== Remodeling and spacing factor 1 (Rsf1) in Mus musculus ==

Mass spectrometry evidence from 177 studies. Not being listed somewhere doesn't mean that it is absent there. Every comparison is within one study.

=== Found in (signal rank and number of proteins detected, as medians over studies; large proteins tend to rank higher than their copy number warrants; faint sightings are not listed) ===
  blood myeloid cells  rank 240 of 6000 (1 study)
  Th17 cells  rank 390 of 6000 (1 study)
  ML-1 cells  rank 620 of 7000 (1 study)
  MH22a cells  rank 720 of 6300 (1 study)
  orthotopic ovarian tumor  rank 330 of 930 (1 study)
  lymph node T cells  rank 900 of 7000 (1 study)
  posterior presomitic mesoderm  rank 1200 of 7400 (1 study)
  anterior presomitic mesoderm  rank 1300 of 7500 (1 study)
  somites  rank 1300 of 7500 (1 study)
  forebrain  rank 1400 of 7600 (1 study)
  Th2 cells  rank 1500 of 7200 (2 studies, 770 to 2200)
  neocortex  rank 1300 of 5100 (1 study)
  head  rank 1600 of 5800 (1 study)
  spleen B cells  rank 1600 of 5900 (2 studies, 1500 to 1700)
  blood progenitor cells  rank 1900 of 8300 (1 study)
  B cells  rank 1700 of 6000 (3 studies, 470 to 1800)
  embryo  rank 1600 of 5700 (1 study)
  cortical cultures (Mus musculus with Human alphaherpesvirus 1)  rank 1400 of 4100 (1 study)
  NSC-34 cells  rank 1800 of 6300 (1 study)
  hepatoma cells  rank 2100 of 8600 (1 study)
  pluripotent stem cells  rank 2000 of 7000 (1 study)
  CD4+ T cells  rank 2000 of 7100 (7 studies, 40 to 3400)
  lung neutrophils  rank 1600 of 4000 (2 studies, 580 to 2500)
  embryonic stem cells  rank 1800 of 4900 (12 studies, middle half 1400 to 2100)
  primary myoblasts  rank 1600 of 4100 (1 study)
  marginal zone B cells  rank 1800 of 4900 (1 study)
  thoracic aorta  rank 2300 of 7900 (1 study)
  splenic marginal zone B cells  rank 1800 of 4900 (1 study)
  microglia  rank 2000 of 5800 (4 studies, 1900 to 2400)
  cytotoxic T cells  rank 2300 of 6600 (5 studies, 2000 to 3100)
  preCFU-E bone marrow progenitors  rank 1900 of 4400 (1 study)
  testis  rank 2600 of 8900 (2 studies, 1600 to 3700)
  fibroblasts  rank 2200 of 6400 (2 studies, 1800 to 2700)
  preMegE bone marrow progenitors  rank 1900 of 4200 (1 study)
  CD8+ T cells  rank 2400 of 6800 (7 studies, 1100 to 3200)
  astrocytes  rank 2300 of 6200 (1 study)
  lung  rank 2500 of 7100 (4 studies, 100 to 5300)
  mast cells  rank 2400 of 6600 (1 study)
  naive CD8+ T cells  rank 2100 of 4700 (2 studies, 2000 to 2100)
  liver sinusoidal endothelial cells  rank 2400 of 6500 (1 study)
  thymus  rank 2700 of 8000 (1 study)
  activated B cells  rank 2700 of 7800 (2 studies, 2000 to 3400)
  kidney medullary cells  rank 2000 of 4200 (1 study)
  gastruloids  rank 2200 of 5000 (1 study)
  naive CD4+ T cells  rank 1700 of 3100 (1 study)
  T cells  rank 2300 of 5100 (2 studies, 1800 to 2700)
  spinal cord stem cell cultures  rank 2200 of 4900 (1 study)
  abscess interface (Mus musculus with Staphylococcus aureus)  rank 1500 of 2200 (1 study)
  mIMCD-3 cells  rank 2200 of 4700 (1 study)
  cortical cultures  rank 2200 of 4200 (1 study)
  peritoneal exudate cells  rank 2300 of 4700 (1 study)
  kidney  rank 2800 of 6800 (5 studies, 2400 to 5500)
  B16 cells  rank 2600 of 5600 (1 study)
  glomerular endothelial cells  rank 2300 of 4000 (1 study)
  cortical neurons  rank 2900 of 6500 (4 studies, 820 to 4100)
  spleen T cells  rank 2100 of 3300 (1 study)
  iKras PDAC cells  rank 2600 of 5100 (1 study)
  pancreatic cancer cells  rank 3100 of 7100 (1 study)
  lineage-negative bone marrow cells  rank 2400 of 4000 (1 study)
  embryonic fibroblasts  rank 3100 of 6700 (6 studies, 1100 to 5400)
  AML12 cells  rank 2400 of 4100 (1 study)
  glomeruli  rank 3800 of 9700 (1 study)
  lung fibroblasts  rank 3200 of 7100 (1 study)
  CGR8 cells  rank 3000 of 6000 (1 study)
  retinal progenitor cells  rank 2600 of 4700 (1 study)
  mesangial cells  rank 2300 of 3500 (1 study)
  bone marrow-derived macrophages  rank 3200 of 6300 (2 studies, 2100 to 4300)
  cortical astrocytes  rank 3300 of 6500 (1 study)
  N9 microglia  rank 3200 of 6300 (1 study)
  KP-1 cells  rank 2500 of 3600 (1 study)
  brain  rank 3500 of 7300 (6 studies, 3100 to 5300)
  retina  rank 3200 of 5800 (1 study)
  skin fibroblasts  rank 3100 of 5400 (1 study)
  bEnd.3 cells  rank 3100 of 5600 (1 study)
  cerebral cortex  rank 3600 of 7200 (3 studies, 3200 to 4300)
  Ba/F3 cells  rank 3200 of 5700 (1 study)
  hematopoietic progenitor cells  rank 3500 of 6600 (1 study)
  peritoneal mast cells  rank 3000 of 4700 (1 study)
  intestine  rank 3800 of 7600 (3 studies, 2400 to 4900)
  liver  rank 3500 of 6500 (7 studies, 2700 to 4900)
  AML cells  rank 3300 of 5600 (1 study)
  hepatocytes  rank 3700 of 7100 (2 studies, 3300 to 4100)
  bone marrow inflammatory monocytes  rank 3600 of 6700 (1 study)
  LLC cells  rank 3300 of 5500 (1 study)
  kidney glomerulus  rank 4200 of 8800 (1 study)
  cerebellum  rank 3700 of 6600 (3 studies, 3500 to 4000)
  brown adipose tissue  rank 3400 of 5300 (1 study)
  heart  rank 3500 of 5200 (2 studies, 3300 to 3700)
  pancreatic epithelial cells  rank 3600 of 5400 (1 study)
  LM3 cells  rank 3800 of 5800 (1 study)
  femur  rank 4000 of 6200 (1 study)
  IMG microglial cells  rank 4500 of 7700 (2 studies, 3500 to 5400)
  neural progenitor cells  rank 4100 of 6300 (1 study)
  spinal cord neural stem cells  rank 3700 of 5400 (1 study)
  pelvis  rank 4100 of 6100 (1 study)
  podocytes  rank 4600 of 7400 (1 study)
  spleen  rank 4700 of 7900 (4 studies, 1900 to 5400)
  striatum  rank 4200 of 6200 (2 studies, 3200 to 5200)
  C2C12 cells  rank 4500 of 7200 (1 study)
  pancreatic islets  rank 4100 of 5900 (3 studies, 3700 to 5400)
  intestinal epithelial cells  rank 4600 of 7300 (1 study)
  thalamus  rank 5200 of 8800 (1 study)
  hippocampal neurons  rank 4900 of 8000 (1 study)
  peritoneal macrophages  rank 4700 of 6800 (1 study)
  MIN6 cells  rank 5500 of 8300 (1 study)
  primary neurons  rank 6200 of 9200 (1 study)

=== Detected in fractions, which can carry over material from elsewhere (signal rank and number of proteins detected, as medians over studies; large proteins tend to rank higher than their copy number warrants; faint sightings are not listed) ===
  forebrain excitatory neurons, nucleus  rank 240 of 2100 (1 study)
  embryonic fibroblasts, chromatin gradient fraction 2  rank 240 of 1900 (1 study)
  early differentiated embryonic stem cells, chromatin  rank 380 of 4200 (1 study)
  brain, pericentric heterochromatin  rank 330 of 2800 (1 study)
  embryonic stem cells, chromatin  rank 400 of 3500 (5 studies, 200 to 830)
  epiblast stem cells, chromatin  rank 600 of 4000 (1 study)
  brain, nucleus  rank 560 of 3100 (1 study)
  pluripotent stem cells, chromatin  rank 770 of 5600 (1 study)
  embryonic stem cells, nucleus  rank 820 of 4900 (2 studies, 370 to 1300)
  pancreas, soluble fraction  rank 820 of 4000 (1 study)
  liver, pericentric heterochromatin  rank 620 of 2100 (1 study)
  liver, nucleus  rank 770 of 2800 (1 study)

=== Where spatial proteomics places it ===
  nucleus, including nuclear pore complex  cortical neurons
  nuclear pore complex/nuclear  primary neurons

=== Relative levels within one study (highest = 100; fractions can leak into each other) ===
  microglia 100, cultured microglia 8, BV-2 cells 4
  cerebellum 100, hippocampus 55, cerebral cortex 41

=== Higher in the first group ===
  chronic hypoxia vs standard chow diet (normoxia), in right ventricle of adult mice: 1.6x (n=4)

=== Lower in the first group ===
  TLR9 ligand added vs none, in Rock1 knockout B cells stimulated with anti-IgM and anti-CD40, in splenic CD23+ B cells from mice, purified and stimulated in vitro: 1.3x (n=4)
  4 weeks vs 1 week of age, in brain of C57BL/6J mice: 1.6x (n=9)
  day 4 neutrophils vs day 0 progenitors, control cells, in neutrophils differentiated from mouse Hoxb8 cells for 4 days vs mouse Hoxb8 cell-derived progenitors, before differentiation: 1.7x (n=3)
  4 weeks vs 1 week of age, in kidney of C57BL/6J mice: 2.2x (n=10)
  4 weeks vs 1 week of age, in liver of C57BL/6J mice: 2.6x (n=10)
  IgE, IL-4 and IL-33 vs untreated, in cultured primary mouse mast cells: 1.7x (n=4)
  24 h activation with anti-CD3/CD28 vs resting, young mice, in naive CD4+ T cells purified from spleens of mice: 1.7x (n=3)
  beta-cell Vps41 knockout vs floxed control, in pancreatic islets of female mice: 2.5x (n=3)

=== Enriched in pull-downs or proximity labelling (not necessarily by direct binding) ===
  TUBA4A pull-down vs GFP alone, in affinity pull-downs from cultured mouse cells: 6.5x (n=8)
  EdU pulse-chase (2 h) vs DMSO control with 2 h chase, in streptavidin pull-downs of EdU-labelled DNA-bound proteins from murine polyomavirus-infected C57 mouse embryonic fibroblasts: quantified only in Chase EdU (n=5)
  CBX1 reader-BASU pull-down vs nuclear BASU alone, in streptavidin pull-downs of nuclear lysates from mouse embryonic stem cells expressing BASU-tagged constructs: 2.9x (n=4)
  CBX7 reader-BASU pull-down vs nuclear BASU alone, in streptavidin pull-downs of nuclear lysates from mouse embryonic stem cells expressing BASU-tagged constructs: 2.4x (n=4)
  full-length ZFP57-TurboID pull-down vs TurboID alone, in streptavidin pull-downs of biotinylated proteins from nuclei of mouse embryonic stem cells: 6.7x (n=4)
  SNF2H IP in wild-type cells vs mock IP in Snf2h knockout cells, in anti-SNF2H pull-downs from mouse embryonic stem cells: quantified only in Wild type (n=3)
  Flag-SUZ12-L pull-down vs untagged Suz12 knockout, in anti-FLAG pull-downs from nuclear extracts of mouse embryonic stem cells: 15x (n=3)
  BRD2 (anti-mAID) pull-down vs IgG control, in anti-mAID pull-downs from nuclear extracts of mouse embryonic stem cells with endogenous BRD2-mAID-V5: quantified only in BRD2 pull-down (n=3)

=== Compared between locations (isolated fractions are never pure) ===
  kidney vs brain, in Mus musculus: 1.5x higher (n=2)
  podocytes vs endothelial cells, in Mus musculus: 1.6x lower (n=5)

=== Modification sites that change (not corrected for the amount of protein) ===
  S1225 and/or S1227 and/or S1230 phosphorylation (E9Q4Y2): JAK2 V617F vs wild-type JAK2, both untreated, in mouse Ba/F3 pro-B cells expressing JAK2: quantified only in WT untreated (n=4)
  S1225 and/or S1227 and/or S1230 phosphorylation (E9Q4Y2): EPO vs untreated, wild-type JAK2, in mouse Ba/F3 pro-B cells expressing JAK2: quantified only in WT untreated (n=4)
  S1262 phosphorylation (E9Q4Y2): JAK2 V617F vs wild-type JAK2, both untreated, in mouse Ba/F3 pro-B cells expressing JAK2: 2.4x lower (n=4)
  S1262 phosphorylation (E9Q4Y2): Ybx1 shRNA knockdown vs non-targeting shRNA, in mouse Ba/F3 pro-B cells expressing JAK2 V617F: 1.5x lower (n=4)
  S1271 phosphorylation (E9PWW9): quizartinib (24 h) vs untreated, in mouse Ba/F3 cells expressing FLT3-ITD with the insertion in the juxtamembrane domain: 2.1x higher (n=4)
  S1281 phosphorylation (E9PWW9): pilocarpine-induced status epilepticus vs mock treatment, both 4 h after, diazepam given to both, in hippocampus of adult male C57BL/6N mice: 1.3x higher (n=4)
  S1281 phosphorylation (E9PWW9): 450 mOsm/l medium vs 350 mOsm/l control, both at 37 °C, in quiescent primary lung fibroblasts from mice, grown to confluence in culture: 1.3x lower (n=2)
  S1281 phosphorylation (E9PWW9): 32 °C vs 37 °C, both in 350 mOsm/l medium, in quiescent primary lung fibroblasts from mice, grown to confluence in culture: 1.7x higher (n=2)
  S1286 phosphorylation (E9PWW9): HBSS starvation (1 h) vs fed DMEM, in ULK1-re-expressing cells, in ULK1/ULK2 double knockout mouse embryonic fibroblasts: 1.8x higher (n=5)
  S1286 phosphorylation (E9PWW9): 4OHT induction of cRAF-ErT2 (2 h) vs non-induced, both with DMSO, in Erk1-knockout, Erk2-null mouse embryonic stem cells expressing analogue-sensitive Erk2 Q103A and inducible cRAF-ErT2: 3.7x lower (n=3)
  S1286 phosphorylation (E9PWW9): 1-NM-PP1 vs DMSO pretreatment, both with 4OHT induction, in Erk1-knockout, Erk2-null mouse embryonic stem cells expressing analogue-sensitive Erk2 Q103A and inducible cRAF-ErT2: 3x higher (n=3)
  S1286 phosphorylation (E9PWW9): pilocarpine-induced status epilepticus vs mock treatment, both 4 h after, diazepam given to both, in hippocampus of adult male C57BL/6N mice: 1.8x lower (n=4)
  S1286 phosphorylation (E9PWW9): pilocarpine-induced status epilepticus vs mock treatment, both 24 h after, diazepam given to both, in hippocampus of adult male C57BL/6N mice: 1.4x lower (n=4)
  S1312 phosphorylation (E9PWW9): chronic insulin vs untreated, both insulin-stimulated, in mouse 3T3-L1 adipocytes differentiated in culture: 2.8x lower (n=4)
  S1312 phosphorylation (E9PWW9): etoposide (0.5 µM, 4 h) vs untreated, in mouse embryonic stem cells grown in SILAC medium: 1.6x lower (n=2)
  S1347 phosphorylation (E9PWW9): 450 mOsm/l medium vs 350 mOsm/l control, both at 37 °C, in quiescent primary lung fibroblasts from mice, grown to confluence in culture: 1.8x lower (n=2)
  S1359 and/or S1375 phosphorylation (E9Q4Y2): EPO vs untreated, wild-type JAK2, in mouse Ba/F3 pro-B cells expressing JAK2: 1.7x lower (n=4)
  S1359 and/or S1375 phosphorylation (E9Q4Y2): ruxolitinib and EPO vs EPO alone, wild-type JAK2, in mouse Ba/F3 pro-B cells expressing JAK2: 3.2x higher (n=4)
  S217 phosphorylation (E9PWW9): quizartinib (24 h) vs untreated, in mouse Ba/F3 cells expressing FLT3-ITD with the insertion in the juxtamembrane domain: 2.2x higher (n=4)
  S228 phosphorylation (E9Q4Y2): ruxolitinib and EPO vs EPO alone, wild-type JAK2, in mouse Ba/F3 pro-B cells expressing JAK2: 12x lower (n=4)
  S228 phosphorylation (E9Q4Y2): Ybx1 shRNA knockdown vs non-targeting shRNA, in mouse Ba/F3 pro-B cells expressing JAK2 V617F: 1.7x higher (n=4)
  S228 phosphorylation (E9PWW9): 450 mOsm/l medium vs 350 mOsm/l control, both at 37 °C, in quiescent primary lung fibroblasts from mice, grown to confluence in culture: 1.5x lower (n=2)
  S228 phosphorylation (E9PWW9): 32 °C vs 37 °C, both in 350 mOsm/l medium, in quiescent primary lung fibroblasts from mice, grown to confluence in culture: 1.5x lower (n=2)
  S350 phosphorylation (E9PWW9): cisplatin (5 µM, 4 h) vs untreated, in mouse embryonic stem cells grown in SILAC medium: 2.8x higher (n=6)
  S350 phosphorylation (E9PWW9): etoposide (0.5 µM, 4 h) vs untreated, in mouse embryonic stem cells grown in SILAC medium: 5.7x higher (n=2)
  S350 phosphorylation (E9PWW9): pilocarpine-induced status epilepticus vs mock treatment, both 4 h after, diazepam given to both, in hippocampus of adult male C57BL/6N mice: 1.6x lower (n=4)
  S350 phosphorylation (E9PWW9): 32 °C vs 37 °C, both in 350 mOsm/l medium, in quiescent primary lung fibroblasts from mice, grown to confluence in culture: 2x lower (n=2)
  S386 phosphorylation (E9PWW9): quizartinib (24 h) vs untreated, in mouse Ba/F3 cells expressing FLT3-ITD with the insertion in the juxtamembrane domain: 2.6x lower (n=4)
  S401 phosphorylation (E9PWW9): TNF vs untreated, both insulin-stimulated, in mouse 3T3-L1 adipocytes differentiated in culture: 3.3x higher (n=4)
  S401 phosphorylation (E9PWW9): TNF vs untreated, both unstimulated, in mouse 3T3-L1 adipocytes differentiated in culture: 3x higher (n=4)
  S513 phosphorylation (E9PWW9): 15 Gy irradiation vs no irradiation, PARPi-naive tumours, in BRCA1-deficient KB1P mammary tumours of mice: 10x higher (n=12)
  S526 phosphorylation (E9Q4Y2): ruxolitinib and EPO vs EPO alone, wild-type JAK2, in mouse Ba/F3 pro-B cells expressing JAK2: 1.8x higher (n=4)
  S528 phosphorylation (E9PWW9): cisplatin (5 µM, 4 h) vs untreated, in mouse embryonic stem cells grown in SILAC medium: 5.4x higher (n=6)
  S528 phosphorylation (E9PWW9): etoposide (0.5 µM, 4 h) vs untreated, in mouse embryonic stem cells grown in SILAC medium: 8.9x higher (n=2)
  S528 phosphorylation (UID23729): 1 Gy X-rays vs unirradiated, 0.5 h after irradiation, in mouse IB10 embryonic stem cells: 1.7x higher (n=6)
  S668 phosphorylation (E9PWW9): cisplatin (5 µM, 4 h) vs untreated, in mouse embryonic stem cells grown in SILAC medium: 3.4x higher (n=6)
  S873 phosphorylation (E9Q4Y2): Ybx1 shRNA knockdown vs non-targeting shRNA, in mouse Ba/F3 pro-B cells expressing JAK2 V617F: 2.2x lower (n=4)